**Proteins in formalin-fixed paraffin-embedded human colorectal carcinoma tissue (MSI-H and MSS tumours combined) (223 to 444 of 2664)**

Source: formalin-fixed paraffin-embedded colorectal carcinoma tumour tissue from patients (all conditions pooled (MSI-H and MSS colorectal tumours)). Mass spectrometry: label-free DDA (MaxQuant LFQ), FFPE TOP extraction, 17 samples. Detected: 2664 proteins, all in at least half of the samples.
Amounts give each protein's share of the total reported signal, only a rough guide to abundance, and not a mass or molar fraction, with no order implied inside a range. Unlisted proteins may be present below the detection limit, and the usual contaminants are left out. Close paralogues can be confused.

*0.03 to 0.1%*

| symbol | protein id | name |
| --- | --- | --- |
| A2M | P01023 | Alpha-2-macroglobulin |
| ACAA2 | P42765 | 3-ketoacyl-CoA thiolase, mitochondrial |
| ACADVL | P49748 | Very long-chain specific acyl-CoA dehydrogenase, mitochondrial |
| ACO2 | Q99798 | Aconitate hydratase, mitochondrial |
| ACTR2 | P61160 | Actin-related protein 2 |
| AHCY | P23526 | Adenosylhomocysteinase |
| AKR1A1 | P14550 | Aldo-keto reductase family 1 member A1 |
| ALDH18A1 | P54886 | Delta-1-pyrroline-5-carboxylate synthase |
| ALDH1A1 | P00352 | Aldehyde dehydrogenase 1A1 |
| ALDH1B1 | P30837 | Aldehyde dehydrogenase X, mitochondrial |
| ANXA11 | P50995 | Annexin A11 |
| ANXA3 | P12429 | Annexin A3 |
| AOC3 | Q16853 | Amine oxidase [copper-containing] 3 |
| ARF1/ARF3 | P84077 | ADP-ribosylation factor 1 |
| ARF4 | P18085 | ADP-ribosylation factor 4 |
| ARPC1B | O15143 | Actin-related protein 2/3 complex subunit 1B |
| ARPC2 | O15144 | Actin-related protein 2/3 complex subunit 2 |
| ARPC4 | P59998 | Actin-related protein 2/3 complex subunit 4 |
| ARPC5 | O15511 | Actin-related protein 2/3 complex subunit 5 |
| ASS1 | P00966 | Argininosuccinate synthase |
| ATIC | P31939 | Bifunctional purine biosynthesis protein ATIC |
| ATP2A2 | P16615 | Sarcoplasmic/endoplasmic reticulum calcium ATPase 2 |
| ATP6V1B2 | P21281 | V-type proton ATPase subunit B, brain isoform |
| AZU1 | P20160 | Azurocidin |
| B2M | P61769 | Beta-2-microglobulin |
| BGN | P21810 | Biglycan |
| C4B | P0C0L5 | Complement C4-B |
| CAND1 | Q86VP6 | Cullin-associated NEDD8-dissociated protein 1 |
| CAPG | P40121 | Macrophage-capping protein |
| CAPN1 | P07384 | Calpain-1 catalytic subunit |
| CAPZA2 | P47755 | F-actin-capping protein subunit alpha-2 |
| CAPZB | P47756 | F-actin-capping protein subunit beta |
| CAT | P04040 | Catalase |
| CCT2 | P78371 | T-complex protein 1 subunit beta |
| CCT4 | P50991 | T-complex protein 1 subunit delta |
| CCT5 | P48643 | T-complex protein 1 subunit epsilon |
| CCT6A | P40227 | T-complex protein 1 subunit zeta |
| CCT7 | Q99832 | T-complex protein 1 subunit eta |
| CDC42 | P60953 | Cell division control protein 42 homolog |
| CDH17 | Q12864 | Cadherin-17 |
| CEACAM5 | P06731 | Cell adhesion molecule CEACAM5 |
| CKAP4 | Q07065 | Cytoskeleton-associated protein 4 |
| CKB | P12277 | Creatine kinase B-type |
| CKMT1A | P12532 | Creatine kinase U-type, mitochondrial |
| CLU | P10909 | Clusterin |
| CNDP2 | Q96KP4 | Cytosolic non-specific dipeptidase |
| COL14A1 | Q05707 | Collagen alpha-1(XIV) chain |
| COL4A1/COL4A5 | P02462 | Collagen alpha-1(IV) chain |
| COPA | P53621 | Coatomer subunit alpha |
| COX5A | P20674 | Cytochrome c oxidase subunit 5A, mitochondrial |
| CS | O75390 | Citrate synthase, mitochondrial |
| CSE1L | P55060 | Exportin-2 |
| CSTB | P04080 | Cystatin-B |
| CTNNA1 | P35221 | Catenin alpha-1 |
| CTNNB1 | P35222 | Catenin beta-1 |
| CTSB | P07858 | Cathepsin B |
| CYB5R3 | P00387 | NADH-cytochrome b5 reductase 3 |
| CYCS | P99999 | Cytochrome c |
| DARS1 | P14868 | Aspartate--tRNA ligase, cytoplasmic |
| DDRGK1 | Q96HY6 | DDRGK domain-containing protein 1 |
| DDX39B | Q13838 | Spliceosome RNA helicase DDX39B |
| DDX3X | O00571 | ATP-dependent RNA helicase DDX3X |
| DECR1 | Q16698 | 2,4-dienoyl-CoA reductase [(3E)-enoyl-CoA-producing], mitochondrial |
| DLST | P36957 | Dihydrolipoyllysine-residue succinyltransferase component of 2-oxoglutarate dehydrogenase complex, mitochondrial |
| DPYSL3 | Q14195 | Dihydropyrimidinase-related protein 3 |
| DSTN | P60981 | Destrin |
| EEF1D | P29692 | Elongation factor 1-delta |
| EIF2S3/EIF2S3B | P41091 | Eukaryotic translation initiation factor 2 subunit 3 |
| EIF5A/EIF5AL1/EIF5A2 | P63241 | Eukaryotic translation initiation factor 5A-1 |
| EPPK1 | P58107 | Epiplakin |
| EPX | P11678 | Eosinophil peroxidase |
| ETFA | P13804 | Electron transfer flavoprotein subunit alpha, mitochondrial |
| ETFB | P38117 | Electron transfer flavoprotein subunit beta |
| EZR | P15311 | Ezrin |
| FASN | P49327 | Fatty acid synthase |
| FBLN1 | P23142 | Fibulin-1 |
| FCGBP | Q9Y6R7 | IgGFc-binding protein |
| FTH1 | P02794 | Ferritin heavy chain |
| FTL | P02792 | Ferritin light chain |
| GFPT1 | Q06210 | Glutamine--fructose-6-phosphate aminotransferase [isomerizing] 1 |
| GNAI2 | P04899 | Guanine nucleotide-binding protein G(i) subunit alpha-2 |
| GOT2 | P00505 | Aspartate aminotransferase, mitochondrial |
| GSTO1 | P78417 | Glutathione S-transferase omega-1 |
| H1-0 | P07305 | Histone H1.0 |
| H2BC26 | Q8N257 | Histone H2B type 3-B |
| HADHB | P55084 | Trifunctional enzyme subunit beta, mitochondrial |
| HBD | P02042 | Hemoglobin subunit delta |
| HK1 | P19367 | Hexokinase-1 |
| HLA-A | P04439 | HLA class I histocompatibility antigen, A alpha chain |
| HNRNPA3 | P51991 | Heterogeneous nuclear ribonucleoprotein A3 |
| HNRNPD | Q14103 | Heterogeneous nuclear ribonucleoprotein D0 |
| HNRNPH1 | P31943 | Heterogeneous nuclear ribonucleoprotein H |
| HNRNPL | P14866 | Heterogeneous nuclear ribonucleoprotein L |
| HNRNPR | O43390 | Heterogeneous nuclear ribonucleoprotein R |
| HPX | P02790 | Hemopexin |
| HSD17B10 | Q99714 | 3-hydroxyacyl-CoA dehydrogenase type-2 |
| HSD17B4 | P51659 | Peroxisomal multifunctional enzyme type 2 |
| HYOU1 | Q9Y4L1 | Hypoxia up-regulated protein 1 |
| IDH1 | O75874 | Isocitrate dehydrogenase [NADP] cytoplasmic |
| IGHG3 | P01860 | Immunoglobulin heavy constant gamma 3 |
| IGHM | P01871 | Immunoglobulin heavy constant mu |
| IGLC3/IGLC2 | P0DOY3 | Immunoglobulin lambda constant 3 |
| ILF2 | Q12905 | Interleukin enhancer-binding factor 2 |
| ILF3 | Q12906 | Interleukin enhancer-binding factor 3 |
| KHSRP | Q92945 | Far upstream element-binding protein 2 |
| KPNB1 | Q14974 | Importin subunit beta-1 |
| KRT20 | P35900 | Keratin, type I cytoskeletal 20 |
| LAP3 | P28838 | Cytosol aminopeptidase |
| LASP1 | Q14847 | LIM and SH3 domain protein 1 |
| LGALS3BP | Q08380 | Galectin-3-binding protein |
| LMNB1 | P20700 | Lamin-B1 |
| LMNB2 | Q03252 | Lamin-B2 |
| LUM | P51884 | Lumican |
| LYZ | P61626 | Lysozyme C |
| MACROH2A1 | O75367 | Core histone macro-H2A.1 |
| MAP4 | P27816 | Microtubule-associated protein 4 |
| MATR3 | P43243 | Matrin-3 |
| MIF | P14174 | Macrophage migration inhibitory factor |
| MT-CO2 | P00403 | Cytochrome c oxidase subunit 2 |
| MTHFD1 | P11586 | C-1-tetrahydrofolate synthase, cytoplasmic |
| MUC2 | Q02817 | Mucin-2 |
| MYL9 | P24844 | Myosin regulatory light polypeptide 9 |
| MYLK | Q15746 | Myosin light chain kinase, smooth muscle |
| NAMPT | P43490 | Nicotinamide phosphoribosyltransferase |
| NONO | Q15233 | Non-POU domain-containing octamer-binding protein |
| OGDH | Q02218 | 2-oxoglutarate dehydrogenase complex component E1 |
| PA2G4 | Q9UQ80 | Proliferation-associated protein 2G4 |
| PABPC1/PABPC3 | P11940 | Polyadenylate-binding protein 1 |
| PALLD | Q8WX93 | Palladin |
| PARK7 | Q99497 | Parkinson disease protein 7 |
| PCBP1 | Q15365 | Poly(rC)-binding protein 1 |
| PCBP2 | Q15366 | Poly(rC)-binding protein 2 |
| PDLIM1 | O00151 | PDZ and LIM domain protein 1 |
| PDLIM7 | Q9NR12 | PDZ and LIM domain protein 7 |
| PFKL | P17858 | ATP-dependent 6-phosphofructokinase, liver type |
| PGAM1 | P18669 | Phosphoglycerate mutase 1 |
| PGD | P52209 | 6-phosphogluconate dehydrogenase, decarboxylating |
| PLOD3 | O60568 | Multifunctional procollagen lysine hydroxylase and glycosyltransferase LH3 |
| PML | P29590 | Protein PML |
| PPA1 | Q15181 | Inorganic pyrophosphatase |
| PPP1CB | P62140 | Serine/threonine-protein phosphatase PP1-beta catalytic subunit |
| PPP1R12A | O14974 | Protein phosphatase 1 regulatory subunit 12A |
| PPP2R1A | P30153 | Serine/threonine-protein phosphatase 2A 65 kDa regulatory subunit A alpha isoform |
| PRDX3 | P30048 | Thioredoxin-dependent peroxide reductase, mitochondrial |
| PSAP | P07602 | Prosaposin |
| PSMA1 | P25786 | Proteasome subunit alpha type-1 |
| PSMA6 | P60900 | Proteasome subunit alpha type-6 |
| PSMB8 | P28062 | Proteasome subunit beta type-8 |
| PSME1 | Q06323 | Proteasome activator complex subunit 1 |
| PSME2 | Q9UL46 | Proteasome activator complex subunit 2 |
| PTBP1 | P26599 | Polypyrimidine tract-binding protein 1 |
| RAB11B/RAB11A | Q15907 | Ras-related protein Rab-11B |
| RAB7A | P51149 | Ras-related protein Rab-7a |
| RAC2 | P15153 | Ras-related C3 botulinum toxin substrate 2 |
| RALY | Q9UKM9 | RNA-binding protein Raly |
| RAP1B/RAP1BL | P61224 | Ras-related protein Rap-1b |
| RHOA | P61586 | Transforming protein RhoA |
| RNASE3 | P12724 | Eosinophil cationic protein |
| RNPEP | Q9H4A4 | Aminopeptidase B |
| RPL10/RPL10L | P27635 | Large ribosomal subunit protein uL16 |
| RPL10A | P62906 | Large ribosomal subunit protein uL1 |
| RPL11 | P62913 | Large ribosomal subunit protein uL5 |
| RPL13A | P40429 | Large ribosomal subunit protein uL13 |
| RPL18 | Q07020 | Large ribosomal subunit protein eL18 |
| RPL18A | Q02543 | Large ribosomal subunit protein eL20 |
| RPL23 | P62829 | Large ribosomal subunit protein uL14 |
| RPL23A | P62750 | Large ribosomal subunit protein uL23 |
| RPL26 | P61254 | Large ribosomal subunit protein uL24 |
| RPL27A | P46776 | Large ribosomal subunit protein uL15 |
| RPL28 | P46779 | Large ribosomal subunit protein eL28 |
| RPL30 | P62888 | Large ribosomal subunit protein eL30 |
| RPL31 | P62899 | Large ribosomal subunit protein eL31 |
| RPL32 | P62910 | Large ribosomal subunit protein eL32 |
| RPL34 | P49207 | Large ribosomal subunit protein eL34 |
| RPL35 | P42766 | Large ribosomal subunit protein uL29 |
| RPL35A | P18077 | Large ribosomal subunit protein eL33 |
| RPL5 | P46777 | Large ribosomal subunit protein uL18 |
| RPL9 | P32969 | Large ribosomal subunit protein uL6 |
| RPLP2 | P05387 | Large ribosomal subunit protein P2 |
| RPN2 | P04844 | Dolichyl-diphosphooligosaccharide--protein glycosyltransferase subunit 2 |
| RPS12 | P25398 | Small ribosomal subunit protein eS12 |
| RPS14 | P62263 | Small ribosomal subunit protein uS11 |
| RPS15A | P62244 | Small ribosomal subunit protein uS8 |
| RPS17 | P08708 | Small ribosomal subunit protein eS17 |
| RPS23 | P62266 | Small ribosomal subunit protein uS12 |
| RPS25 | P62851 | Small ribosomal subunit protein eS25 |
| RPS28 | P62857 | Small ribosomal subunit protein eS28 |
| RPS6 | P62753 | Small ribosomal subunit protein eS6 |
| RPS7 | P62081 | Small ribosomal subunit protein eS7 |
| RPS8 | P62241 | Small ribosomal subunit protein eS8 |
| RRBP1 | Q9P2E9 | Ribosome-binding protein 1 |
| S100A4 | P26447 | Protein S100-A4 |
| SAMHD1 | Q9Y3Z3 | Deoxynucleoside triphosphate triphosphohydrolase SAMHD1 |
| SELENBP1 | Q13228 | Methanethiol oxidase |
| SERBP1 | Q8NC51 | SERPINE1 mRNA-binding protein 1 |
| SERPINA3 | P01011 | Alpha-1-antichymotrypsin |
| SET/SETSIP | Q01105 | Protein SET |
| SH3BGRL3 | Q9H299 | SH3 domain-binding glutamic acid-rich-like protein 3 |
| SHMT2 | P34897 | Serine hydroxymethyltransferase, mitochondrial |
| SLC25A3 | Q00325 | Solute carrier family 25 member 3 |
| SQOR | Q9Y6N5 | Sulfide:quinone oxidoreductase, mitochondrial |
| SRSF1 | Q07955 | Serine/arginine-rich splicing factor 1 |
| STIP1 | P31948 | Stress-induced-phosphoprotein 1 |
| TRAP1 | Q12931 | Heat shock protein 75 kDa, mitochondrial |
| TRIM28 | Q13263 | Transcription intermediary factor 1-beta |
| TST | Q16762 | Thiosulfate sulfurtransferase |
| TXNDC5 | Q8NBS9 | Thioredoxin domain-containing protein 5 |
| TYMP | P19971 | Thymidine phosphorylase |
| UBE2N/UBE2NL | P61088 | Ubiquitin-conjugating enzyme E2 N |
| UQCRC1 | P31930 | Cytochrome b-c1 complex subunit 1, mitochondrial |
| UQCRC2 | P22695 | Cytochrome b-c1 complex subunit 2, mitochondrial |
| VARS1 | P26640 | Valine--tRNA ligase |
| VCAN | P13611 | Versican core protein |
| VDAC1 | P21796 | Non-selective voltage-gated ion channel VDAC1 |
| VDAC2 | P45880 | Non-selective voltage-gated ion channel VDAC2 |
| VIL1 | P09327 | Villin-1 |
| VTN | P04004 | Vitronectin |
| WARS1 | P23381 | Tryptophan--tRNA ligase, cytoplasmic |
| XRCC5 | P13010 | X-ray repair cross-complementing protein 5 |
| XRCC6 | P12956 | X-ray repair cross-complementing protein 6 |
| YWHAB | P31946 | 14-3-3 protein beta/alpha |
| ZYX | Q15942 | Zyxin |